== Homo sapiens Phosphatidylinositol N-acetylglucosaminyltransferase subunit A (PIGA) ==

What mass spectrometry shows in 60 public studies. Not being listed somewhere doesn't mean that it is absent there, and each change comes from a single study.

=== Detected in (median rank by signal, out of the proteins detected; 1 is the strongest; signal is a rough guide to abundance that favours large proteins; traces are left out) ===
  MEL202 R625G-DEG cells; rank 3300 of 7900 (1 study)
  HAP1 cells; rank 3800 of 7100 (3 studies, 3700 to 6600)
  HEK293T cells; rank 3700 of 6300 (5 studies, 2500 to 6500)
  Huh7 cells (Homo sapiens with MERS coronavirus); rank 4300 of 6900 (1 study)
  Huh7 cells (Homo sapiens with Severe acute respiratory syndrome coronavirus 2); rank 4500 of 7600 (1 study)
  A549 cells (Homo sapiens with Influenza A virus); rank 4800 of 8600 (1 study)
  293T cells; rank 4500 of 7600 (1 study)
  293T cells (Homo sapiens with Severe acute respiratory syndrome coronavirus 2); rank 4600 of 7600 (1 study)
  Huh7 cells; rank 4500 of 7500 (4 studies, 4300 to 6800)
  N/TERT-1 keratinocytes; rank 4400 of 6900 (1 study)
  U2OS cells; rank 4400 of 6700 (1 study)
  Calu-3 cells (Homo sapiens with Severe acute respiratory syndrome coronavirus 2); rank 4600 of 7400 (1 study)
  HEK293 cells; rank 4700 of 7800 (6 studies, 2400 to 6400)
  K562 cells; rank 4900 of 8100 (3 studies, 4300 to 5500)
  MCF7 cells; rank 5000 of 8200 (4 studies, 3200 to 5800)
  CD4+ T cells; rank 4900 of 7700 (1 study)
  Merkel cell carcinoma xenograft tumor (Homo sapiens with Mus musculus); rank 5800 of 11000 (1 study)
  Huh7 cells (Homo sapiens with SARS coronavirus); rank 4500 of 6500 (1 study)
  iPSC-derived cardiomyocytes; rank 5200 of 8500 (2 studies, 4200 to 6300)
  organotypic epidermis; rank 4700 of 6700 (1 study)
  SH-SY5Y cells; rank 5500 of 9400 (2 studies, 4800 to 6300)
  cultured breast cell line; rank 4800 of 6900 (1 study)
  Flp-In T-REx 293 cells; rank 5300 of 8300 (1 study)
  D283 Med cells; rank 5700 of 9600 (1 study)
  SU.86.86 cells; rank 5200 of 7900 (1 study)
  HCT116 cells; rank 5500 of 8700 (2 studies, 4100 to 7000)
  Calu-3 cells; rank 5100 of 7400 (1 study)
  kidney tubular epithelial cells; rank 5800 of 9200 (1 study)
  LS180 cells; rank 6300 of 11000 (1 study)
  PC-3 cells; rank 5900 of 9000 (1 study)
  BT-20 cells; rank 5600 of 8100 (1 study)
  NCI-H660 cells; rank 6300 of 9500 (1 study)
  MDA-MB-468 cells; rank 6900 of 11000 (1 study)
  1321N1 cells; rank 7100 of 11000 (1 study)
  SK-MEL-28 cells; rank 7200 of 11000 (1 study)

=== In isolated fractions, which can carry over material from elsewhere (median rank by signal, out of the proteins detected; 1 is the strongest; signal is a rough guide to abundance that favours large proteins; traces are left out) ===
  HEK293T cells, REEP5-positive ER membrane vesicles; rank 490 of 3700 (1 study)
  metastatic melanoma tissue, extracellular vesicles; rank 840 of 6000 (1 study)

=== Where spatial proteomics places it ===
  endoplasmic reticulum; Flp-In 293 cells, HEK293 cells, THP-1 cells
  endoplasmic reticulum, including peroxisome; HCC827 cells, NCI-H322 cells

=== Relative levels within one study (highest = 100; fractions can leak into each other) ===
  HCC1954 cells 100, HCC1569 cells 95, BT-549 cells 89, HCC70 cells 80, down to HCC1187 cells 55
  fractions of HEK293T cells: REEP5-positive ER membrane vesicles 100, microsomes 14, whole 5
  fractions of HEK293T cells: SEC61b-positive ER membrane vesicles 100, whole 34, microsomes 32

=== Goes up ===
  cultured human cells (FamC set) | Torin plus ATR inhibitor vs Torin alone | 1.5× (n=4)
  patient-derived GNS166 glioma stem cells cultured as adherent neural stem cell cultures | 5 µM FRB56 vs untreated | 1.5× (n=4)
  day-12 induced neurons derived from human H9 embryonic stem cells | ATG12 knockout vs wild type | 1.4× (n=3)
  day-12 induced neurons derived from human H9 embryonic stem cells | Torin vs untreated, in quintuple ER-phagy receptor knockout | 1.4× (n=3)
  human iPSC-derived cells carrying doxycycline-inducible NGN2, cultured feeder-free | day 14 of neuronal induction vs undifferentiated iPSCs | 1.8× (n=3)
  human KOLF2.1J iPSCs differentiated into neurons in culture | day 3 of neuronal differentiation vs undifferentiated iPSCs | 2.5× (n=5)
  human KOLF2.1J iPSCs differentiated into neurons in culture | day 7 of neuronal differentiation vs undifferentiated iPSCs | 2.5× (n=5)
  human KOLF2.1J iPSCs differentiated into neurons in culture | day 10 of neuronal differentiation vs undifferentiated iPSCs | 3× (n=5)
  human KOLF2.1J iPSCs differentiated into neurons in culture | day 14 of neuronal differentiation vs undifferentiated iPSCs | 2.7× (n=5); this study has 2 more such comparisons
  human LNCaP cells | compound T (48 h) vs DMSO | 1.9× (n=3)
  membrane proteins from human lung adenocarcinoma cell lines | CL1-5 cell line vs CL1-0 cell line | 2.6× (n=3)
  human MIA PaCa-2 pancreatic cancer cells | JPH203 vs untreated | 1.3× (n=3)
  human PaTu-8902 pancreatic cancer cells | 500 nM brequinar (7 days) vs DMSO | 1.5× (n=3)
  human PaTu-8902 pancreatic cancer cells | 5 uM brequinar (7 days) vs DMSO | 1.9× (n=3)
  human ReNcell neural stem cells differentiated into neurons | day 8 vs day 0 of neuronal induction, 2D culture | 1.7× (n=2)
  human ReNcell neural stem cells differentiated into neurons | day 18 vs day 0 of neuronal induction, 2D culture | 1.8× (n=2)
  human ReNcell neural stem cells differentiated into neurons | day 18 vs day 0 of neuronal induction, 3D culture | 1.4× (n=2)
  in vitro differentiated human SGBS adipocytes | 10 µM TBBPA vs DMSO (8 days) | 2.2× (n=4)

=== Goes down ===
  cultured human cells (FamC set) | Torin vs DMSO | 1.5× (n=4)
  human HCC827 lung adenocarcinoma cells | gefitinib-resistant HCC827/GR vs parental HCC827 | quantified only in HCC827 parental (n=3)
  human induced pluripotent stem cells 201B7 vs human dermal fibroblasts HDF1388 in culture | iPSC 201B7 vs parental dermal fibroblasts | 5.4× (n=3)

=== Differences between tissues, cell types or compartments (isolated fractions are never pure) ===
  Homo sapiens CD4+ T cells | membrane/organelle fraction vs cytosol, resting cells | 2.5× higher (n=3)
  human HEK293T cells expressing cleavable epitope-tagged REEP5 | microsomes vs cell lysate | 2.4× higher (n=3)